Arabidopsis thaliana Dihydrolipoyllysine-residue acetyltransferase component 4 of pyruvate dehydrogenase complex, chloroplastic (LTA2)

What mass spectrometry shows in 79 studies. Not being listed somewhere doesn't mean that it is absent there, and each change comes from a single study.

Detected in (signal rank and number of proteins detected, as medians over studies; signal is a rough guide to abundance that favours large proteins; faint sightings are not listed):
- cell suspension culture — rank 190 of 4800 (1 study)
- leaf epidermis — rank 260 of 3700 (1 study)
- leaf epidermis (Arabidopsis thaliana with Fusarium graminearum) — rank 260 of 3600 (1 study)
- whole plant — rank 430 of 4600 (5 studies, 220 to 1100)
- cultured cells — rank 390 of 3500 (3 studies, 360 to 1400)
- shoot — rank 450 of 4100 (6 studies, 120 to 1000)
- seed — rank 520 of 4600 (2 studies, 400 to 650)
- leaf — rank 400 of 2500 (15 studies, middle half 340 to 540)
- seedling — rank 490 of 3800 (19 studies, middle half 360 to 640)
- embryo — rank 370 of 1900 (1 study)
- root — rank 770 of 4800 (7 studies, 190 to 1000)
- rosette — rank 630 of 2500 (5 studies, 260 to 710)
- seedling (Arabidopsis thaliana with Actinacidiphila cocklensis) — rank 620 of 2400 (1 study)
- seedling (Arabidopsis thaliana with Actinacidiphila bryophytorum) — rank 660 of 2400 (1 study)
- dry seed — rank 730 of 2800 (1 study)
- mature pollen — rank 1500 of 3700 (1 study)

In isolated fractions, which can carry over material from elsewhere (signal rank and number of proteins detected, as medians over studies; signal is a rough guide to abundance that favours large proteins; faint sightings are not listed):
- seed, monosomes — rank 55 of 6300 (1 study)
- cultured cells, clathrin-coated vesicles — rank 58 of 3400 (1 study)
- seed, polysomes — rank 140 of 5300 (1 study)
- leaf, membranes — rank 110 of 2600 (1 study)
- cell suspension culture, soluble fraction — rank 230 of 6000 (1 study)
- leaf, chloroplasts — rank 140 of 1400 (1 study)
- cotyledon, soluble fraction — rank 160 of 1800 (1 study)
- root, plasma membrane — rank 270 of 4800 (1 study)
- leaf, ammonium sulfate fraction — rank 160 of 1300 (1 study)
- thylakoid, stroma lamellae — rank 100 of 410 (1 study)
- shoot, thylakoids — rank 460 of 2600 (1 study)
- leaf, cell wall — rank 440 of 2300 (1 study)
- chloroplasts — rank 820 of 3700 (1 study)
- inflorescence, nuclei-enriched extract — rank 820 of 3200 (1 study)

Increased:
- 72 h vs 48 h after imbibition, in seeds of Arabidopsis thaliana Col-0: 1.7-fold (n=3)
- Cvi-0 vs Col-0, imbibed seeds, monosomal fraction, in seeds of Arabidopsis thaliana accession Cvi-0 vs seeds of Arabidopsis thaliana accession Col-0: 2.3-fold (n=3)
- Cvi-0 vs Col-0, imbibed seeds, polysomal fraction, in seeds of Arabidopsis thaliana accession Cvi-0 vs seeds of Arabidopsis thaliana accession Col-0: 2.5-fold (n=3)
- 72 h white light vs 0 h (etiolated), in whole seedlings of Arabidopsis thaliana Col-0 grown 3 days in the dark: 2.4-fold (n=3)
- 96 h white light vs 0 h (etiolated), in whole seedlings of Arabidopsis thaliana Col-0 grown 3 days in the dark: 2.8-fold (n=3)

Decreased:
- combined high light and chilling stress (72 h) vs control conditions, in Col-0, in rosette leaves of Arabidopsis thaliana Col-0 plants: 1.7-fold (n=3)
- pNHP2 line vs wild type, in leaves of 28-day-old Arabidopsis thaliana plants: 1.5-fold (n=3)
- 26 h vs 6 h after imbibition, in seeds of Arabidopsis thaliana Col-0: 1.6-fold (n=3)
- imbibed (48 h) vs freshly harvested seeds, polysomal fraction, in seeds of Arabidopsis thaliana accession Col-0: 3-fold (n=3)
- lincomycin vs untreated, in Col-0, in 6-day-old Arabidopsis thaliana Col-0 seedlings: 1.8-fold (n=3)
- lincomycin vs untreated, in gun1-102 mutant, in 6-day-old Arabidopsis thaliana gun1-102 mutant seedlings: 2-fold (n=3)

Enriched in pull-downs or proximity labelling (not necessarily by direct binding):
- MKK1-TurboID pull-down vs TurboID alone, in streptavidin-enriched biotinylated proteins from aerial parts of estradiol-induced transgenic Arabidopsis thaliana plants: quantified only in MKK1-TurboID (n=3)
- Tic22-TurboID vs no TurboID, Col-0, normal light, in streptavidin pull-downs of biotinylated proteins from leaves of Arabidopsis thaliana plants: 9.4-fold (n=3)
- CASP1-TurboID vs cytosolic TurboID, in streptavidin pull-downs from roots of Arabidopsis thaliana seedlings fed biotin: 8.7-fold (n=3)
- TML-AP-2μ-linker-GFP pull-down vs Col-0 control pull-down, in anti-GFP pull-downs from 5-day-old Arabidopsis thaliana seedlings: 4.4-fold (n=3)
- ACINUS-VENUS-TurboID pull-down vs YFP-TurboID control pull-down, in anti-GFP pull-downs from nucleus-enriched extracts of 10-day-old Arabidopsis thaliana seedlings: 2-fold (n=3)

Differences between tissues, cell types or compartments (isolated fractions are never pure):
- purified trichomes vs trichome-depleted leaf, in Arabidopsis thaliana: 6.9-fold lower (n=4)